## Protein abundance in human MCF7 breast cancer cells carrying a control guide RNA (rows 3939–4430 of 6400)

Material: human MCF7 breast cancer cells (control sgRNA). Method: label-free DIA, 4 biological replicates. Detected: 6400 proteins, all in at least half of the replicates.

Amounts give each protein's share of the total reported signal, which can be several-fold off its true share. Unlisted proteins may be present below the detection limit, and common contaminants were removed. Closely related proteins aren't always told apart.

FAM120B: 20 ppm; PPP2R5A: 20 ppm; FASTKD2: 20 ppm; MED22: 20 ppm; RAB4B: 20 ppm; RHOD: 20 ppm; EML3: 20 ppm; MRPL30: 20 ppm; PTDSS1: 20 ppm; PARP9: 20 ppm; CAMLG: 20 ppm; GATB: 20 ppm; HINT3: 20 ppm; ZZEF1: 20 ppm; SMYD3: 20 ppm; NEDD4/NEDD4L: 20 ppm; SRGAP2: 20 ppm; CDK2AP1/CDK2AP2: 20 ppm.
MAP1S: 20 ppm; CHAF1B: 20 ppm; NEDD4L: 20 ppm; DPP9: 20 ppm; ARVCF: 20 ppm; RAB33B: 20 ppm; CBR4: 20 ppm; RB1: 20 ppm; PRRC2B: 20 ppm; ALKBH4: 20 ppm; RTCA: 20 ppm; B4GALT7: 20 ppm; SPATS2: 20 ppm; MRM2: 20 ppm, detected in 3 of 4; BRD8: 20 ppm; NAE1: 20 ppm; NDUFAF4: 20 ppm; UFSP2: 20 ppm.
CD58: 19 ppm; XPC: 19 ppm; CCDC25: 19 ppm; SUOX: 19 ppm; LRP10: 19 ppm; PHLDA2: 19 ppm; MED6: 19 ppm; GSTT1: 19 ppm; LRRC58: 19 ppm; OGFOD1: 19 ppm; XIAP: 19 ppm; FAM241A: 19 ppm; POFUT1: 19 ppm; EPHA2: 19 ppm; AHNAK2: 19 ppm; SKIC2: 19 ppm; WIPF2: 19 ppm; RAB30: 19 ppm.
LDB1: 19 ppm; MED18: 19 ppm; IGFBP4: 19 ppm; MNAT1: 19 ppm; RAI1: 19 ppm; SIPA1L1: 19 ppm; NDUFAF6: 19 ppm; DMAC2: 19 ppm; PTPN12: 19 ppm; SUZ12: 19 ppm; ATRX: 19 ppm; MICALL1: 19 ppm; ATL2: 19 ppm; RARS2: 19 ppm; SLC25A19: 19 ppm; URB2: 19 ppm; OSBPL8: 19 ppm; TTC19: 19 ppm.
ATPAF1: 19 ppm; MPHOSPH8: 19 ppm; NUDCD3: 19 ppm; FLAD1: 19 ppm; STX8: 19 ppm; CGGBP1: 19 ppm; AKT2: 19 ppm; UCKL1: 19 ppm; CHML: 19 ppm; UBE2H: 19 ppm; REL: 19 ppm; SLC38A2: 19 ppm; TXNL4A: 19 ppm; NUDT8: 19 ppm; HYDIN: 19 ppm; PRCC: 19 ppm; CCDC43: 19 ppm; PPIL2: 19 ppm.
SH3GLB1: 19 ppm; POLE: 19 ppm; ITGAV: 19 ppm; ACAD11: 19 ppm; RRAS: 19 ppm; PTGFRN: 19 ppm; BET1: 19 ppm; MPP7: 19 ppm; KYAT3: 19 ppm; PTEN: 19 ppm; PALM: 19 ppm; MRPL32: 19 ppm; BCL9L: 19 ppm; TRIOBP: 19 ppm; TAF4: 19 ppm; SMCHD1: 19 ppm; PIK3R1: 19 ppm; VPS51: 19 ppm.
IQGAP2: 19 ppm; SLC25A6: 19 ppm; IQCB1: 19 ppm; MED23: 18 ppm; FHIP2A: 18 ppm; AHCYL2: 18 ppm; EHBP1: 18 ppm; COMMD8: 18 ppm; UGT1A6: 18 ppm; CRTC2: 18 ppm; ADARB1: 18 ppm; FYTTD1: 18 ppm; BAG1: 18 ppm; TP53BP2/PPP1R13B: 18 ppm; UBA3: 18 ppm; HS2ST1: 18 ppm; TMEM164: 18 ppm; TBP: 18 ppm.
GEMIN6: 18 ppm; NTHL1: 18 ppm; MGA: 18 ppm; PRPSAP1: 18 ppm; CEP78: 18 ppm; ZFYVE16: 18 ppm; RNASEH2C: 18 ppm; RETSAT: 18 ppm; EMC10: 18 ppm; KDM6A: 18 ppm; HERC1: 18 ppm; NOS1AP: 18 ppm; CBR3: 18 ppm; TACC3: 18 ppm; ZMYND11: 18 ppm; NOM1: 18 ppm; SEZ6L2: 18 ppm; SREK1: 18 ppm.
UBE2W: 18 ppm; PCCA: 18 ppm; PDZD11: 18 ppm; TSPAN31: 18 ppm; SAP30: 18 ppm; LRRC8A: 18 ppm; SEC24B: 18 ppm; METTL16: 18 ppm; POLG: 18 ppm; GPN1: 18 ppm; TSPY2/TSPY3/TSPY4/…: 18 ppm; PBX1/PBX2: 18 ppm; YIPF5: 18 ppm; TFB1M: 18 ppm; QSOX1: 18 ppm; KIFC1: 18 ppm; COMMD3: 18 ppm; ABCC3/ABCC1: 18 ppm.
ERBIN: 18 ppm; DNASE1L2: 18 ppm; POLA2: 18 ppm; RWDD4: 18 ppm; RFX1: 18 ppm; ANAPC4: 18 ppm; SLC19A1: 18 ppm; REPS1: 18 ppm; UBE2S: 18 ppm; ATXN2: 18 ppm; PIH1D1: 18 ppm; PARG: 18 ppm; PIGU: 18 ppm; DOP1B: 18 ppm; NFATC2IP: 18 ppm; CUX2/CUX1: 18 ppm; PEX13: 18 ppm; PNPLA8: 18 ppm.
THTPA: 18 ppm; SMIM7: 18 ppm; BRD3: 18 ppm; AFG2B: 18 ppm; PEX19: 18 ppm; TMEM63B: 18 ppm; ZMYM3: 18 ppm; ITPR2: 18 ppm; CYSTM1: 18 ppm; UNC93B1: 18 ppm; GCLM: 18 ppm; ARMCX1: 18 ppm; GM2A: 18 ppm; CHCHD5: 18 ppm; AGGF1: 18 ppm; PTPRK: 18 ppm; WBP4: 18 ppm; ERCC2: 18 ppm.
CHEK2: 18 ppm; WDR37: 18 ppm; TRMT2A: 18 ppm; IPO8: 18 ppm; RIOK3: 18 ppm; COQ5: 18 ppm; PDE8A: 18 ppm; SPPL2A: 18 ppm; SPC24: 18 ppm; SLC25A12: 18 ppm; RAB43: 17 ppm; SNX9: 17 ppm; B4GAT1: 17 ppm; IRF2BP2: 17 ppm; ZSWIM8: 17 ppm; CXXC1: 17 ppm; RSRC1: 17 ppm; CASP8: 17 ppm.
BTAF1: 17 ppm; BRIP1: 17 ppm; BLMH: 17 ppm; NFKBIB: 17 ppm; AKAP17A: 17 ppm; ANKS1A: 17 ppm; CTSH: 17 ppm; FANCD2: 17 ppm; CDK8/CDK19: 17 ppm; PPP1R37: 17 ppm; PCIF1: 17 ppm; QTRT2: 17 ppm; ARMH3: 17 ppm; KDELR1/KDELR2: 17 ppm; BET1L: 17 ppm; NDRG1: 17 ppm; MAFG/MAFK/MAFF: 17 ppm; PDCD2L: 17 ppm.
CCDC50: 17 ppm; SMAD5: 17 ppm; SCAF11: 17 ppm; PATZ1: 17 ppm; RAMAC: 17 ppm; SPDL1: 17 ppm; GYS1: 17 ppm; DOCK7: 17 ppm; HEXIM2: 17 ppm; ANKRD39: 17 ppm; NCKIPSD: 17 ppm; ATG5: 17 ppm; SMURF1: 17 ppm; MVB12A: 17 ppm; IQGAP3: 17 ppm; NUDT4B: 17 ppm; ASRGL1: 17 ppm; KDM2B: 17 ppm.
SFSWAP: 17 ppm; USF2: 17 ppm; CIC: 17 ppm; SMTN: 17 ppm; SEMA3C: 17 ppm; GINS3: 17 ppm; ZFYVE1: 17 ppm; CIT: 17 ppm; DPCD: 17 ppm; FOXRED1: 17 ppm; ABHD2: 17 ppm; BCS1L: 17 ppm; USP3: 17 ppm; FAM234A: 17 ppm; SLC12A9: 17 ppm; FTSJ1: 17 ppm; PACSIN1: 17 ppm; EHHADH: 17 ppm.
PSD3: 17 ppm; ORC5: 17 ppm; RAB3A: 17 ppm; ZW10: 17 ppm; BRAP: 17 ppm; L3HYPDH: 17 ppm; SLC52A2: 17 ppm; ARFRP1: 17 ppm; MTERF4: 17 ppm; UTP23: 17 ppm; ARID3A: 17 ppm; ZC3H13: 17 ppm; XXYLT1: 17 ppm; DDA1: 17 ppm; PDPK1: 17 ppm; TDP2: 17 ppm; ADAM9: 17 ppm; GSE1: 17 ppm.
RBMS1: 17 ppm; CNOT11: 17 ppm; ZC3HC1: 17 ppm; MPRIP: 17 ppm; TIMP1: 17 ppm; ZHX2: 17 ppm; AKT1S1: 17 ppm; ANK2/ANK3: 17 ppm; KIF13B: 17 ppm; UBE2J2: 17 ppm; AGPAT3: 16 ppm; PRR36: 16 ppm; SCAF1: 16 ppm; GALNT6: 16 ppm; AUH: 16 ppm; HPDL: 16 ppm; FADS1: 16 ppm; SP100: 16 ppm.
USP47: 16 ppm; C2orf49: 16 ppm; SUGP1: 16 ppm; UBL7: 16 ppm; GMIP: 16 ppm; INSR/IGF1R: 16 ppm; SLC25A32: 16 ppm; CBL: 16 ppm; LAMB1: 16 ppm; SETDB1: 16 ppm; SPC25: 16 ppm; ABT1: 16 ppm; INTS8: 16 ppm; P4HTM: 16 ppm; MTMR6: 16 ppm; MACO1: 16 ppm; CLNS1A: 16 ppm; ARHGEF2: 16 ppm.
FABP3: 16 ppm; HSPG2: 16 ppm; CCZ1B/CCZ1: 16 ppm; SYTL4: 16 ppm; RNF31: 16 ppm; NFIC: 16 ppm; RBFOX2/RBFOX1: 16 ppm; LAPTM4A: 16 ppm; MRPL16: 16 ppm; TMLHE: 16 ppm; CLP1: 16 ppm; ST3GAL1: 16 ppm; AGRN: 16 ppm; MPC2: 16 ppm; EEIG1: 16 ppm; CCDC85C: 16 ppm; FBXO7: 16 ppm; PLK1: 16 ppm.
ARSD: 16 ppm; KHNYN: 16 ppm; IFT122: 16 ppm; PDCD2: 16 ppm; PIGG: 16 ppm; HSPA13: 16 ppm; RCC1L: 16 ppm; PPCDC: 16 ppm; WDR73: 16 ppm; LEPROTL1: 16 ppm; VARS2: 16 ppm; RAC3: 16 ppm; CKAP2: 16 ppm; USP11: 16 ppm; RECQL5: 16 ppm; MIOS: 16 ppm; LIN7A: 16 ppm, detected in 3 of 4; NDC1: 16 ppm.
PHKG2: 16 ppm; DUS2: 16 ppm; RPP40: 16 ppm; ZC3H7A: 16 ppm; NFKB1: 16 ppm; RINT1: 16 ppm; ATE1: 16 ppm; MINPP1: 16 ppm; MED4: 16 ppm; CTDSPL2: 16 ppm; AKAP13: 16 ppm; AGL: 16 ppm; SPEN: 16 ppm; CHD2: 16 ppm; ORC3: 16 ppm; CAMSAP1: 16 ppm; CAAP1: 16 ppm; PIGO: 16 ppm.
RRAGC: 16 ppm; MGAT1: 16 ppm; PAN2: 16 ppm; HPS6: 16 ppm; BCL10: 16 ppm; NOB1: 16 ppm; TMEM209: 16 ppm; PGK2: 16 ppm; KIF3A: 16 ppm; AGMAT: 16 ppm; MTR: 16 ppm; LLGL1: 16 ppm; GTF2H1: 16 ppm; KIF16B: 16 ppm; CNOT7: 16 ppm; PLA2G15: 16 ppm; NDUFAF1: 15 ppm; SKIC3: 15 ppm.
CIB1: 15 ppm; ALG6: 15 ppm; NFKBIA: 15 ppm; TBC1D1: 15 ppm; CDC34: 15 ppm; SP1: 15 ppm; SERINC5: 15 ppm; UNC119: 15 ppm; GPT2: 15 ppm; CFAP298: 15 ppm; CDYL: 15 ppm; FAM234B: 15 ppm; NSMCE1: 15 ppm; DTNA: 15 ppm; BOD1L1: 15 ppm; CCNT1: 15 ppm; UBR2: 15 ppm; DLGAP5: 15 ppm.
LUZP1: 15 ppm; NOL8: 15 ppm; ECSIT: 15 ppm; LETMD1: 15 ppm; BCR: 15 ppm; ACOT8: 15 ppm; JADE2: 15 ppm; SLC30A1: 15 ppm; DGKE: 15 ppm; PLD6: 15 ppm; KIF21A: 15 ppm; C1orf122: 15 ppm; GGPS1: 15 ppm; NUDT14: 15 ppm; MRPL14: 15 ppm; SMG5: 15 ppm; ATF7IP: 15 ppm; C6orf47: 15 ppm.
DUS1L: 15 ppm; KIF23: 15 ppm; CMC4: 15 ppm; FITM2: 15 ppm; HK2: 15 ppm; HSD3B7: 15 ppm; WDR48: 15 ppm; NFATC2: 15 ppm; SLC11A2: 15 ppm; MFSD3: 15 ppm; ELMO3: 15 ppm; AMFR: 15 ppm; CWC22: 15 ppm; YEATS4: 15 ppm; PEX5: 15 ppm; ME2: 15 ppm; KLC4: 15 ppm; UBE2E2: 15 ppm.
NSMCE4A: 15 ppm; RNASEH2B: 15 ppm; TRMT61B: 15 ppm; MSTO1: 15 ppm; FHOD1: 15 ppm; TAF5L: 15 ppm; DYNLL1: 15 ppm; TPRG1L: 15 ppm; PTK7: 15 ppm; PTGR3: 15 ppm; TEAD1: 15 ppm; PI4K2B: 15 ppm; ANAPC1: 15 ppm; MTARC1: 15 ppm; VPS37B: 15 ppm; CCNB1: 15 ppm; PCID2: 15 ppm; DHX33: 15 ppm.
QRSL1: 15 ppm; COQ7: 15 ppm; VIRMA: 15 ppm; PATL1: 15 ppm; SMIM12: 15 ppm; TAOK2: 15 ppm; SPDEF: 15 ppm; TAF2: 15 ppm; NEK5: 15 ppm; AP4M1: 15 ppm; SLC16A3: 15 ppm; CETN3: 15 ppm; ABCB7: 15 ppm; PHF20L1: 15 ppm; LONP2: 15 ppm; MICAL1: 15 ppm; PLXND1: 15 ppm; MKRN2: 15 ppm.
CBX4: 15 ppm; ZNF609: 15 ppm; MED17: 15 ppm; TC2N: 15 ppm; UVSSA: 15 ppm; COX17: 14 ppm.